**tRNA wybutosine-synthesizing protein 5 (TYW5), Homo sapiens [A2RUC4]**

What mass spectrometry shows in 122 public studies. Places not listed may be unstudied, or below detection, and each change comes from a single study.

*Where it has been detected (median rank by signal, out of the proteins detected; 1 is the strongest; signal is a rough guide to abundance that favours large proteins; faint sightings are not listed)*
2-cell embryo | #2100 of 6100 (1 study)
microglia | #2500 of 7200 (1 study)
cardiac organoids | #2500 of 6600 (1 study)
germinal vesicle oocytes | #2400 of 6000 (1 study)
iPSC-derived macrophages | #2700 of 5300 (1 study)
GP2d cells | #3300 of 6700 (1 study)
choroid plexus organoids | #3300 of 6300 (1 study)
patient-derived tumoroids | #3400 of 6600 (1 study)
mammary epithelial and breast cancer cell lines | #2700 of 4300 (1 study)
SK-MEL-28 cells | #4600 of 11000 (1 study)
keratinocytes | #3200 of 4900 (1 study)
HAP1 cells | #3900 of 7200 (5 studies, 2200 to 5100)
kidney | #3700 of 6400 (1 study)
AML cells | #3800 of 6600 (1 study)
cerebral organoids | #3700 of 6100 (1 study)
PSN1 cells | #4500 of 8900 (1 study)
Hs 578T cells | #3500 of 5500 (1 study)
foreskin fibroblasts | #4100 of 7200 (1 study)
Panc-1 cells | #3900 of 6600 (5 studies, 2600 to 5300)
trophectoderm-like cells | #4500 of 8600 (1 study)
RKO cells | #4200 of 7300 (3 studies, 2200 to 4700)
HepG2 cells | #4400 of 7800 (7 studies, 3800 to 4700)
SK-N-BE(2) cells | #4300 of 7600 (1 study)
MIA PaCa-2 cells | #4100 of 6800 (3 studies, 3600 to 5800)
PC-3 cells | #4300 of 7200 (4 studies, 2000 to 4600)
HEK293 cells | #4600 of 8200 (6 studies, 2700 to 5100)
Calu-3 cells (Homo sapiens with Severe acute respiratory syndrome coronavirus 2) | #4300 of 7400 (1 study)
SW480 cells | #4700 of 8500 (3 studies, 4600 to 5800)
BT-20 cells | #4600 of 8100 (1 study)
HCT116 cells | #4600 of 8000 (6 studies, 3400 to 5900)
iPSC-derived dopaminergic neurons | #4800 of 8800 (1 study)
U2OS cells | #4700 of 8100 (4 studies, 2900 to 5300)
HT-29 cells | #5000 of 9100 (3 studies, 4100 to 5500)
A2780 cells | #4500 of 7300 (1 study)
MFM223 and MDA-MB-231 cells | #4400 of 6900 (1 study)
MCF-7 cells | #4600 of 7700 (8 studies, middle half 3900 to 5000)
induced pluripotent stem cells | #4600 of 7800 (5 studies, 3400 to 5500)
LNCaP cells | #5000 of 8800 (1 study)
prostate cancer organoids | #4400 of 7100 (1 study)
MCF10A cells | #4800 of 8300 (2 studies, 4800 to 4900)
OECM-1 cells | #4400 of 6700 (1 study)
K029A cells | #4400 of 6600 (1 study)
SUM159PT cells | #4300 of 6400 (1 study)
lymphoma cell lines | #5200 of 9100 (1 study)
U-87 MG cells | #4700 of 7400 (1 study)
SW620 cells | #4600 of 7200 (1 study)
KM12C cells | #4500 of 6800 (1 study)
skin organoid epidermis | #4600 of 7100 (1 study)
placenta barrier model | #4600 of 7000 (1 study)
A549 cells | #4900 of 7900 (9 studies, middle half 4300 to 5000)
MV4-11 cells | #5100 of 8400 (2 studies, 3700 to 6400)
DLD-1 cells | #5400 of 9300 (2 studies, 5000 to 5700)
H441 cells | #4900 of 7700 (2 studies, 4600 to 5200)
exocrine pancreas | #4600 of 6700 (1 study)
OV231 cells | #4800 of 7200 (1 study)
renal proximal tubular epithelial cells | #4900 of 7500 (1 study)
A375 cells | #5100 of 8100 (3 studies, 2500 to 5600)
mesangial cells | #4700 of 6800 (1 study)
renal proximal tubular epithelial cells (Homo sapiens with BK polyomavirus) | #4900 of 7500 (1 study)
GAMG cells | #4600 of 6600 (1 study)
embryoid bodies | #4800 of 7200 (1 study)
MDA-MB-468 cells | #5900 of 11000 (1 study)
Jurkat cells | #5200 of 8300 (2 studies, 4200 to 6300)
MDA-MB-231 cells | #5600 of 9400 (3 studies, 3400 to 5900)
SW1990 cells | #4800 of 7000 (1 study)
prefrontal cortex | #5400 of 8500 (1 study)
MEL202 R625G-DEG cells | #5200 of 7900 (1 study)
urothelial cells | #5100 of 7500 (1 study)
Huh7 cells | #5800 of 9800 (3 studies, 4300 to 6300)
prostate cancer cells | #5800 of 9600 (1 study)
urothelial cells (Homo sapiens with BK polyomavirus) | #5100 of 7500 (1 study)
A549 cells (Homo sapiens with Influenza A virus) | #5500 of 8800 (2 studies, 5200 to 5900)
mammary xenograft tumor (Homo sapiens with Mus musculus) | #5300 of 8100 (1 study)
colorectal tumor | #5900 of 10000 (1 study)
lung | #5500 of 8800 (1 study)
HEK293T cells | #5500 of 8500 (7 studies, 1400 to 5900)
embryonic stem cells | #5800 of 9300 (2 studies, 5200 to 6400)
SNU-C5 cells (Homo sapiens with Escherichia coli) | #5800 of 9100 (1 study)
SNU-C5 cells | #5500 of 8000 (1 study)
NCI-H660 cells | #6000 of 9500 (1 study)
OPM-2 cells | #5600 of 8100 (1 study)
HMC3 cells | #5600 of 8200 (1 study)
aortic endothelial cells | #5900 of 8600 (1 study)
SH-SY5Y cells | #6200 of 9500 (2 studies)
head and neck squamous cell carcinoma tumor | #6200 of 9200 (1 study)
1321N1 cells | #6700 of 11000 (1 study)
iPSC-derived cardiomyocytes | #7200 of 11000 (1 study)
LS180 cells | #7200 of 11000 (1 study)

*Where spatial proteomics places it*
cytosol | U2OS cells, HEK293 cells

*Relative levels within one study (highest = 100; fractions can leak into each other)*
BT-20 cells 100, SUM149PT cells 78, HCC38 cells 78, HCC1419 cells 76, down to T47D cells 53
induced pluripotent stem cells 100, foreskin fibroblasts 76, embryoid bodies 47
RKO cells 100, induced pluripotent stem cells 71, HT-29 cells 41
SNU-182 cells 100, HLF cells 93, PLC/PRF/5 cells 86, HLE cells 83, down to HuH-1 cells 27
SNU-182 cells 100, HLF cells 93, PH5CM-LTb1 cells 92, PLC/PRF/5 cells 86, down to HuH-1 cells 27

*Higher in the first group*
ZNF217 knockout vs wild type — human RC-K8 lymphoma cell clones — 1.5× (n=4)
day 18 vs day 0 of neuronal induction, 2D culture — human ReNcell neural stem cells differentiated into neurons — 1.5× (n=2)

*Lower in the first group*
embryoid bodies vs iPSCs — embryoid bodies differentiated from human hi12 iPSCs vs human hi12 induced pluripotent stem cells — 2× (n=3)
MG132 (from 2 h after infection) vs no MG132, in vaccinia virus infection at 12 h — human HFFF-TERT fibroblasts — 1.4× (n=3)
day 6 vs day 0 of neuronal differentiation — H9 human embryonic stem cells differentiating into induced neurons by NGN2 induction — 1.5× (n=2)
day 8 vs day 0 of neuronal differentiation — H9 human embryonic stem cells differentiating into induced neurons by NGN2 induction — 1.4× (n=2)
day 10 vs day 0 of neuronal differentiation — H9 human embryonic stem cells differentiating into induced neurons by NGN2 induction — 1.7× (n=2)
day 12 vs day 0 of neuronal differentiation — H9 human embryonic stem cells differentiating into induced neurons by NGN2 induction — 1.5× (n=2)
day 11 of differentiation vs day 0 iPSCs — human Ff-I01 iPSCs differentiated into hepatocyte-like cells in 2D culture — 1.5× (n=3)
day 13 of differentiation vs day 0 iPSCs — human Ff-I01 iPSCs differentiated into hepatocyte-like cells in 2D culture — 1.6× (n=3)
chronic BRAF-inhibitor resistant vs parental, both DMSO-treated — human K029A melanoma cells — 1.6× (n=3)
LNCaP prostate cancer cells vs benign RWPE-1 cells, both in MEM — human LNCaP prostate cancer cells vs human RWPE-1 benign prostate epithelial cells — 1.5× (n=3)

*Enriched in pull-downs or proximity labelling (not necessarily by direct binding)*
AMP-Rlig1 pull-down vs bead control, unstressed cells — pull-downs with recombinant AMP-Rlig1 from lysates of human HEK293 Rlig1-knockout cells vs pull-downs with beads alone from lysates of human HEK293 Rlig1-knockout cells — quantified only in AMP-Rlig1 (n=3)
K57A-Rlig1 pull-down vs bead control, unstressed cells — pull-downs with recombinant K57A-Rlig1 from lysates of human HEK293 Rlig1-knockout cells vs pull-downs with beads alone from lysates of human HEK293 Rlig1-knockout cells — quantified only in K57A-Rlig1 (n=3)
TurboID-CSN5 with biotin vs without biotin — streptavidin pull-downs from human RPMI8226 cells expressing TurboID-CSN5 — quantified only in biotin (n=3)

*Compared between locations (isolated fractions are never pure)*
nucleus vs cytosol, resting cells — Homo sapiens CD4+ T cells — 2.6× lower (n=3)
membrane/organelle fraction vs cytosol, resting cells — Homo sapiens CD4+ T cells — 2.5× lower (n=3)
HT-29 cells vs iPSCs — Homo sapiens — 1.7× lower (n=3)
RKO cells vs iPSCs — Homo sapiens — 1.4× higher (n=3)